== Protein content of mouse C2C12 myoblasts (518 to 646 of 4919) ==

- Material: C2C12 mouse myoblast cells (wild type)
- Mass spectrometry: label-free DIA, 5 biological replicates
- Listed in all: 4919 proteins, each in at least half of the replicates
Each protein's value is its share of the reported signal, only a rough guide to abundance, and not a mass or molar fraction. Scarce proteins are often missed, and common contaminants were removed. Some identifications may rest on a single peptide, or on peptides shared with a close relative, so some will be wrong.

{"Rank": 518, "Gene": "Sec31a", "Protein name": "Protein transport protein Sec31A", "Amount (ppm)": 280}
{"Rank": 519, "Gene": "Hspa12a", "Protein name": "Heat shock 70 kDa protein 12A", "Amount (ppm)": 280}
{"Rank": 520, "Gene": "Ide", "Protein name": "Insulin degrading enzyme", "Amount (ppm)": 280}
{"Rank": 521, "Gene": "Apeh", "Protein name": "Acylamino-acid-releasing enzyme", "Amount (ppm)": 280}
{"Rank": 522, "Gene": "Cdc42", "Protein name": "Cell division control protein 42 homolog", "Amount (ppm)": 280}
{"Rank": 523, "Gene": "Trip13", "Protein name": "Pachytene checkpoint protein 2 homolog", "Amount (ppm)": 280}
{"Rank": 524, "Gene": "Sri", "Protein name": "Sorcin", "Amount (ppm)": 280}
{"Rank": 525, "Gene": "Copg1", "Protein name": "Coatomer subunit gamma-1", "Amount (ppm)": 280}
{"Rank": 526, "Gene": "Dstn", "Protein name": "Destrin", "Amount (ppm)": 280}
{"Rank": 527, "Gene": "Pdhb", "Protein name": "Pyruvate dehydrogenase E1 component subunit beta, mitochondrial", "Amount (ppm)": 280}
{"Rank": 528, "Gene": "Map2k3", "Protein name": "Dual specificity mitogen-activated protein kinase kinase 3", "Amount (ppm)": 280}
{"Rank": 529, "Gene": "Fabp5", "Protein name": "Fatty acid-binding protein 5", "Amount (ppm)": 280}
{"Rank": 530, "Gene": "Pfkp", "Protein name": "ATP-dependent 6-phosphofructokinase, platelet type", "Amount (ppm)": 280}
{"Rank": 531, "Gene": "Cnn2", "Protein name": "Calponin-2", "Amount (ppm)": 280}
{"Rank": 532, "Gene": "Hadhb", "Protein name": "Trifunctional enzyme subunit beta, mitochondrial", "Amount (ppm)": 280}
{"Rank": 533, "Gene": "Niban2", "Protein name": "Protein Niban 2", "Amount (ppm)": 270}
{"Rank": 534, "Gene": "Capza1", "Protein name": "F-actin-capping protein subunit alpha-1", "Amount (ppm)": 270}
{"Rank": 535, "Gene": "Rrbp1", "Protein name": "Ribosome-binding protein 1", "Amount (ppm)": 270}
{"Rank": 536, "Gene": "Sub1", "Protein name": "Activated RNA polymerase II transcriptional coactivator p15", "Amount (ppm)": 270}
{"Rank": 537, "Gene": "Vdac3", "Protein name": "Non-selective voltage-gated ion channel VDAC3", "Amount (ppm)": 270}
{"Rank": 538, "Gene": "Crk", "Protein name": "Adapter molecule crk", "Amount (ppm)": 270}
{"Rank": 539, "Gene": "Immt", "Protein name": "MICOS complex subunit Mic60", "Amount (ppm)": 270}
{"Rank": 540, "Gene": "Rcn1", "Protein name": "Reticulocalbin-1", "Amount (ppm)": 270}
{"Rank": 541, "Gene": "Abce1", "Protein name": "ATP-binding cassette sub-family E member 1", "Amount (ppm)": 270}
{"Rank": 542, "Gene": "Gcnt1", "Protein name": "Beta-1,3-galactosyl-O-glycosyl-glycoprotein beta-1,6-N-acetylglucosaminyltransferase", "Amount (ppm)": 270}
{"Rank": 543, "Gene": "Rangap1", "Protein name": "Ran GTPase-activating protein 1", "Amount (ppm)": 270}
{"Rank": 544, "Gene": "Anp32b", "Protein name": "Acidic leucine-rich nuclear phosphoprotein 32 family member B", "Amount (ppm)": 260}
{"Rank": 545, "Gene": "Bsg", "Protein name": "Basigin", "Amount (ppm)": 260}
{"Rank": 546, "Gene": "Gars1", "Protein name": "Glycine--tRNA ligase", "Amount (ppm)": 260}
{"Rank": 547, "Gene": "Gart", "Protein name": "Trifunctional purine biosynthetic protein adenosine-3", "Amount (ppm)": 260}
{"Rank": 548, "Gene": "Ganab", "Protein name": "Neutral alpha-glucosidase AB", "Amount (ppm)": 260}
{"Rank": 549, "Gene": "Dcps", "Protein name": "m7GpppX diphosphatase", "Amount (ppm)": 260}
{"Rank": 550, "Gene": "Glod4", "Protein name": "Glyoxalase domain-containing protein 4", "Amount (ppm)": 260}
{"Rank": 551, "Gene": "Sgta", "Protein name": "Small glutamine-rich tetratricopeptide repeat-containing protein alpha", "Amount (ppm)": 260}
{"Rank": 552, "Gene": "Pfkl", "Protein name": "ATP-dependent 6-phosphofructokinase, liver type", "Amount (ppm)": 260}
{"Rank": 553, "Gene": "Esyt1", "Protein name": "Extended synaptotagmin-1", "Amount (ppm)": 260}
{"Rank": 554, "Gene": "Iars1", "Protein name": "Isoleucine--tRNA ligase, cytoplasmic", "Amount (ppm)": 260}
{"Rank": 555, "Gene": "Coro1c", "Protein name": "Coronin-1C", "Amount (ppm)": 260}
{"Rank": 556, "Gene": "Eif3b", "Protein name": "Eukaryotic translation initiation factor 3 subunit B", "Amount (ppm)": 260}
{"Rank": 557, "Gene": "Uqcrc2", "Protein name": "Cytochrome b-c1 complex subunit 2, mitochondrial", "Amount (ppm)": 260}
{"Rank": 558, "Gene": "Ppid", "Protein name": "Peptidyl-prolyl cis-trans isomerase D", "Amount (ppm)": 260}
{"Rank": 559, "Gene": "Pfdn2", "Protein name": "Prefoldin subunit 2", "Amount (ppm)": 260}
{"Rank": 560, "Gene": "Pak1", "Protein name": "non-specific serine/threonine protein kinase", "Amount (ppm)": 260}
{"Rank": 561, "Gene": "Copa", "Protein name": "Coatomer subunit alpha", "Amount (ppm)": 260}
{"Rank": 562, "Gene": "Dctn2", "Protein name": "Dynactin subunit 2", "Amount (ppm)": 260}
{"Rank": 563, "Gene": "Serpinb9", "Protein name": "Leukocyte elastase inhibitor", "Amount (ppm)": 260}
{"Rank": 564, "Gene": "Ptgr1", "Protein name": "Prostaglandin reductase 1", "Amount (ppm)": 260}
{"Rank": 565, "Gene": "Sparc", "Protein name": "SPARC", "Amount (ppm)": 260}
{"Rank": 566, "Gene": "Lrpprc", "Protein name": "Leucine-rich PPR motif-containing protein, mitochondrial", "Amount (ppm)": 260}
{"Rank": 567, "Gene": "Atp5me", "Protein name": "ATP synthase F(0) complex subunit e, mitochondrial", "Amount (ppm)": 250}
{"Rank": 568, "Gene": "Pdlim5", "Protein name": "PDZ and LIM domain protein 5", "Amount (ppm)": 250}
{"Rank": 569, "Gene": "Eif3f", "Protein name": "Eukaryotic translation initiation factor 3 subunit F", "Amount (ppm)": 250}
{"Rank": 570, "Gene": "Ak1", "Protein name": "Adenylate kinase isoenzyme 1", "Amount (ppm)": 250}
{"Rank": 571, "Gene": "Rbm25", "Protein name": "RNA-binding protein 25", "Amount (ppm)": 250}
{"Rank": 572, "Gene": "Tbca", "Protein name": "Tubulin-specific chaperone A", "Amount (ppm)": 250}
{"Rank": 573, "Gene": "Tbce", "Protein name": "Tubulin-specific chaperone E", "Amount (ppm)": 250}
{"Rank": 574, "Gene": "Rtcb", "Protein name": "RNA-splicing ligase RtcB homolog", "Amount (ppm)": 250}
{"Rank": 575, "Gene": "Atp5pf", "Protein name": "ATP synthase peripheral stalk subunit F6, mitochondrial", "Amount (ppm)": 250}
{"Rank": 576, "Gene": "Ecpas", "Protein name": "Proteasome adapter and scaffold protein ECM29", "Amount (ppm)": 250}
{"Rank": 577, "Gene": "Ddx6", "Protein name": "Probable ATP-dependent RNA helicase DDX6", "Amount (ppm)": 250}
{"Rank": 578, "Gene": "Ptgs1", "Protein name": "Prostaglandin G/H synthase 1", "Amount (ppm)": 250}
{"Rank": 579, "Gene": "Psmd3", "Protein name": "26S proteasome non-ATPase regulatory subunit 3", "Amount (ppm)": 240}
{"Rank": 580, "Gene": "Txndc12", "Protein name": "Thioredoxin domain-containing protein 12", "Amount (ppm)": 240}
{"Rank": 581, "Gene": "Fkbp10", "Protein name": "Peptidyl-prolyl cis-trans isomerase FKBP10", "Amount (ppm)": 240}
{"Rank": 582, "Gene": "Drg2", "Protein name": "Developmentally-regulated GTP-binding protein 2", "Amount (ppm)": 240}
{"Rank": 583, "Gene": "Pdia4", "Protein name": "Protein disulfide-isomerase A4", "Amount (ppm)": 240}
{"Rank": 584, "Gene": "Ube2m", "Protein name": "NEDD8-conjugating enzyme Ubc12", "Amount (ppm)": 240}
{"Rank": 585, "Gene": "Akr1c13", "Protein name": "Aldo-keto reductase family 1 member C13", "Amount (ppm)": 240}
{"Rank": 586, "Gene": "Ckb", "Protein name": "Creatine kinase B-type", "Amount (ppm)": 240}
{"Rank": 587, "Gene": "Lima1", "Protein name": "LIM domain and actin-binding protein 1", "Amount (ppm)": 240}
{"Rank": 588, "Gene": "Tardbp", "Protein name": "TAR DNA binding protein", "Amount (ppm)": 240}
{"Rank": 589, "Gene": "Mrps5", "Protein name": "Small ribosomal subunit protein uS5m", "Amount (ppm)": 240}
{"Rank": 590, "Gene": "Ssrp1", "Protein name": "FACT complex subunit SSRP1", "Amount (ppm)": 240}
{"Rank": 591, "Gene": "Cox6c", "Protein name": "Cytochrome c oxidase subunit 6C", "Amount (ppm)": 240}
{"Rank": 592, "Gene": "Etf1", "Protein name": "Eukaryotic peptide chain release factor subunit 1", "Amount (ppm)": 240}
{"Rank": 593, "Gene": "Itgb1", "Protein name": "Integrin beta-1", "Amount (ppm)": 240}
{"Rank": 594, "Gene": "Actl6a", "Protein name": "Actin-like protein 6A", "Amount (ppm)": 240}
{"Rank": 595, "Gene": "Ruvbl1", "Protein name": "RuvB-like 1", "Amount (ppm)": 240}
{"Rank": 596, "Gene": "Mat2a", "Protein name": "S-adenosylmethionine synthase isoform type-2", "Amount (ppm)": 240}
{"Rank": 597, "Gene": "Thbs1", "Protein name": "Thrombospondin-1", "Amount (ppm)": 240}
{"Rank": 598, "Gene": "Uso1", "Protein name": "General vesicular transport factor p115", "Amount (ppm)": 240}
{"Rank": 599, "Gene": "Caprin1", "Protein name": "Caprin-1", "Amount (ppm)": 240}
{"Rank": 600, "Gene": "Tpp2", "Protein name": "Tripeptidyl-peptidase 2", "Amount (ppm)": 240}
{"Rank": 601, "Gene": "Hdgf", "Protein name": "Hepatoma-derived growth factor", "Amount (ppm)": 230}
{"Rank": 602, "Gene": "Csde1", "Protein name": "Cold shock domain-containing protein E1", "Amount (ppm)": 230}
{"Rank": 603, "Gene": "Dhx15", "Protein name": "ATP-dependent RNA helicase DHX15", "Amount (ppm)": 230}
{"Rank": 604, "Gene": "Snrnp70", "Protein name": "U1 small nuclear ribonucleoprotein 70 kDa", "Amount (ppm)": 230}
{"Rank": 605, "Gene": "Hprt1", "Protein name": "Hypoxanthine-guanine phosphoribosyltransferase", "Amount (ppm)": 230}
{"Rank": 606, "Gene": "U2af1", "Protein name": "Splicing factor U2AF 35 kDa subunit", "Amount (ppm)": 230}
{"Rank": 607, "Gene": "G3bp2", "Protein name": "Ras GTPase-activating protein-binding protein 2", "Amount (ppm)": 230}
{"Rank": 608, "Gene": "Ehd2", "Protein name": "EH domain-containing protein 2", "Amount (ppm)": 230}
{"Rank": 609, "Gene": "Ralb", "Protein name": "Ras-related protein Ral-B", "Amount (ppm)": 230}
{"Rank": 610, "Gene": "Xpo1", "Protein name": "Exportin-1", "Amount (ppm)": 230}
{"Rank": 611, "Gene": "Srrm2", "Protein name": "Serine/arginine repetitive matrix protein 2", "Amount (ppm)": 230}
{"Rank": 612, "Gene": "Appl2", "Protein name": "DCC-interacting protein 13-beta", "Amount (ppm)": 230}
{"Rank": 613, "Gene": "Gspt1", "Protein name": "Eukaryotic peptide chain release factor GTP-binding subunit ERF3A", "Amount (ppm)": 230}
{"Rank": 614, "Gene": "Pdlim2", "Protein name": "PDZ and LIM domain protein 2", "Amount (ppm)": 230}
{"Rank": 615, "Gene": "Macroh2a1", "Protein name": "Core histone macro-H2A.1", "Amount (ppm)": 230}
{"Rank": 616, "Gene": "Rras2", "Protein name": "Ras-related protein R-Ras2", "Amount (ppm)": 230}
{"Rank": 617, "Gene": "Prps1", "Protein name": "Ribose-phosphate pyrophosphokinase 1", "Amount (ppm)": 230}
{"Rank": 618, "Gene": "Uchl5", "Protein name": "Ubiquitin carboxyl-terminal hydrolase isozyme L5", "Amount (ppm)": 230}
{"Rank": 619, "Gene": "Smc1a", "Protein name": "Structural maintenance of chromosomes protein 1A", "Amount (ppm)": 230}
{"Rank": 620, "Gene": "Fhl1", "Protein name": "Four and a half LIM domains protein 1", "Amount (ppm)": 230}
{"Rank": 621, "Gene": "Cyc1", "Protein name": "Cytochrome c1, heme protein, mitochondrial", "Amount (ppm)": 230}
{"Rank": 622, "Gene": "Ssb", "Protein name": "Lupus La protein homolog", "Amount (ppm)": 230}
{"Rank": 623, "Gene": "Nutf2", "Protein name": "Nuclear transport factor 2", "Amount (ppm)": 230}
{"Rank": 624, "Gene": "Adh5", "Protein name": "Alcohol dehydrogenase class-3", "Amount (ppm)": 230}
{"Rank": 625, "Gene": "Ctps1", "Protein name": "CTP synthase 1", "Amount (ppm)": 230}
{"Rank": 626, "Gene": "Nomo1", "Protein name": "BOS complex subunit NOMO1", "Amount (ppm)": 230}
{"Rank": 627, "Gene": "Myh10", "Protein name": "Myosin-10", "Amount (ppm)": 230}
{"Rank": 628, "Gene": "Arl8b", "Protein name": "ADP-ribosylation factor-like protein 8B", "Amount (ppm)": 220}
{"Rank": 629, "Gene": "Slc25a11", "Protein name": "Mitochondrial 2-oxoglutarate/malate carrier protein", "Amount (ppm)": 220}
{"Rank": 630, "Gene": "Ubqln1", "Protein name": "Ubiquilin-1", "Amount (ppm)": 220}
{"Rank": 631, "Gene": "Glipr2", "Protein name": "Golgi-associated plant pathogenesis-related protein 1", "Amount (ppm)": 220}
{"Rank": 632, "Gene": "Atp5mg", "Protein name": "ATP synthase F(0) complex subunit g, mitochondrial", "Amount (ppm)": 220}
{"Rank": 633, "Gene": "Inppl1", "Protein name": "Phosphatidylinositol 3,4,5-trisphosphate 5-phosphatase 2", "Amount (ppm)": 220}
{"Rank": 634, "Gene": "Hars1", "Protein name": "Histidine--tRNA ligase, cytoplasmic", "Amount (ppm)": 220}
{"Rank": 635, "Gene": "Acadm", "Protein name": "Medium-chain specific acyl-CoA dehydrogenase, mitochondrial", "Amount (ppm)": 220}
{"Rank": 636, "Gene": "Acaca", "Protein name": "Acetyl-CoA carboxylase 1", "Amount (ppm)": 220}
{"Rank": 637, "Gene": "Tspo", "Protein name": "Translocator protein", "Amount (ppm)": 220}
{"Rank": 638, "Gene": "Scp2", "Protein name": "Sterol carrier protein 2", "Amount (ppm)": 220}
{"Rank": 639, "Gene": "Pdlim4", "Protein name": "PDZ and LIM domain protein 4", "Amount (ppm)": 220}
{"Rank": 640, "Gene": "Psmd5", "Protein name": "26S proteasome non-ATPase regulatory subunit 5", "Amount (ppm)": 220}
{"Rank": 641, "Gene": "Snx2", "Protein name": "Sorting nexin-2", "Amount (ppm)": 220}
{"Rank": 642, "Gene": "Atp5mf", "Protein name": "ATP synthase F(0) complex subunit f, mitochondrial", "Amount (ppm)": 220}
{"Rank": 643, "Gene": "Eif4h", "Protein name": "Eukaryotic translation initiation factor 4H", "Amount (ppm)": 220}
{"Rank": 644, "Gene": "Fxr1", "Protein name": "RNA-binding protein FXR1", "Amount (ppm)": 220}
{"Rank": 645, "Gene": "Ilk", "Protein name": "Scaffold protein ILK", "Amount (ppm)": 220}
{"Rank": 646, "Gene": "Lars1", "Protein name": "Leucine--tRNA ligase, cytoplasmic", "Amount (ppm)": 220}